Staphylococcus aureus Thermonuclease (nuc) [A0A0H2XHI2]

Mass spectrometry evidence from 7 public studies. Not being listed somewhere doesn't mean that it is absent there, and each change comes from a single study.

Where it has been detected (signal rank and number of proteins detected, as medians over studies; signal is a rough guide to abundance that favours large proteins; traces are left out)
• cultured cells: no. 890 of 1300 (4 studies, 500 to 1000)

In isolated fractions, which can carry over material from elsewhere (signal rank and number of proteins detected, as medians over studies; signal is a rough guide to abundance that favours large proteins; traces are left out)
• cultured cells, culture medium: no. 8 of 950 (2 studies, 3 to 14)

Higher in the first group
• 500 µM 2,2-dipyridyl (6 h) vs untreated, in Staphylococcus aureus USA300 LAC wild-type cells grown in TSB: 4.6x (n=3)
• 16 h vs 3 h of growth, in cells of Staphylococcus aureus USA300 LAC grown in TSB: 1.8x (n=4)
• 6 h vs 3 h of growth, in secreted proteins from Staphylococcus aureus USA300 LAC cultures grown in TSB: 1.9x (n=4)

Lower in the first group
• growth in milk vs growth on BHI, in Staphylococcus aureus JE2 (MRSA) cultures grown on agar: 1.6x (n=5)